# Sus scrofa 78 kDa glucose-regulated protein (HSPA5) [A0A287BIL8]

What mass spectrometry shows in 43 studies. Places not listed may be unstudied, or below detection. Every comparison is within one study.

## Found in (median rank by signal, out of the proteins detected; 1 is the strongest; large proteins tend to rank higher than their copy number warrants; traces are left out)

- anterior pituitary cells; rank 4 of 6400 (1 study)
- IPEC-J2 cells; rank 4 of 2000 (1 study)
- granulosa cells; rank 6 of 3700 (2 studies, 2 to 9)
- pancreas; rank 10 of 6500 (2 studies, 8 to 12)
- IPEC-J2 cells (Sus scrofa with Salmonella enterica); rank 6 of 2100 (1 study)
- duodenum; rank 16 of 3500 (1 study)
- endometrium; rank 23 of 5100 (1 study)
- ileum; rank 20 of 3300 (1 study)
- jejunum; rank 26 of 3500 (1 study)
- distal colon; rank 26 of 3200 (1 study)
- jejunum (Sus scrofa domesticus with Porcine epidemic diarrhea virus); rank 19 of 1300 (1 study)
- stomach pylorus; rank 31 of 3000 (1 study)
- peripheral blood mononuclear cells; rank 33 of 2800 (1 study)
- stomach fundus; rank 31 of 2400 (1 study)
- liver; rank 42 of 3700 (2 studies, 13 to 71)
- proximal colon; rank 43 of 3500 (1 study)
- breast; rank 34 of 2200 (1 study)
- airway leukocytes; rank 38 of 2400 (1 study)
- lung; rank 51 of 4200 (2 studies, 45 to 57)
- cecum; rank 47 of 3500 (1 study)
- jejunum; rank 31 of 1300 (1 study)
- left atrium; rank 66 of 5200 (1 study)
- lung; rank 49 of 2800 (2 studies, 21 to 77)
- bladder urothelium; rank 23 of 490 (1 study)
- right atrium; rank 75 of 5200 (1 study)
- pancreatic ductal organoids; rank 110 of 8300 (1 study)
- cerebral cortex; rank 83 of 4600 (1 study)
- lung lower lobe; rank 70 of 3200 (1 study)
- left ventricle; rank 92 of 5000 (1 study)
- lung upper lobe; rank 72 of 2900 (1 study)
- caudate nucleus; rank 97 of 5100 (1 study)
- right ventricle; rank 100 of 5000 (1 study)
- kidney; rank 130 of 3300 (1 study)
- glomerulus; rank 100 of 1400 (1 study)
- skeletal muscle; rank 140 of 1900 (2 studies, 100 to 170)
- articular cartilage; rank 79 of 520 (1 study)
- longissimus dorsi muscle; rank 250 of 5100 (1 study)
- artery; rank 190 of 2100 (1 study)
- fermented sausage (Sus scrofa with Lactococcus lactis); rank 180 of 1900 (1 study)
- heart left ventricle; rank 270 of 2400 (2 studies, 190 to 350)
- skeletal muscle; rank 210 of 780 (1 study)
- blood plasma; rank 280 of 1000 (1 study)
- heart; rank 460 of 2400 (1 study)
- cerebrospinal fluid; rank 270 of 740 (1 study)
- sperm; rank 640 of 1500 (2 studies, 540 to 730)
- sperm; rank 810 of 1700 (1 study)

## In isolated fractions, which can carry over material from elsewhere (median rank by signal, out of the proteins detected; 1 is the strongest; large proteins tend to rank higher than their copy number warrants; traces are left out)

- liver, microsomes; rank 22 of 1000 (2 studies)
- liver, microsomes; rank 49 of 1600 (1 study)
- gastric parietal cells, stimulation-associated vesicles; rank 100 of 2400 (1 study)
- artery, decellularized extracellular matrix; rank 100 of 2400 (1 study)
- liver, cytosol; rank 140 of 1300 (1 study)
- breast, decellularized extracellular matrix; rank 140 of 1300 (1 study)
- gastric parietal cells, tubulovesicles; rank 220 of 2400 (1 study)
- blood plasma, depleted of abundant proteins; rank 190 of 1100 (1 study)
- seminal plasma, extracellular vesicles; rank 310 of 1500 (2 studies, 300 to 330)
- kidney, cytosol; rank 400 of 1600 (1 study)